Title: Glutamyl-leucine

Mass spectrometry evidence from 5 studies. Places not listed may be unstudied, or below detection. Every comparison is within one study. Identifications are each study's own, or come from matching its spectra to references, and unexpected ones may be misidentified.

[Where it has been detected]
  blood serum (Homo sapiens)  1 study
  blood plasma (Mus musculus)  1 study
  gill (Palaemon serratus)  1 study
  nervous gland (Palaemon serratus)  1 study
  gonad (Palaemon serratus)  1 study
  urine (Rattus norvegicus)  1 study
  blood serum (Rattus norvegicus)  1 study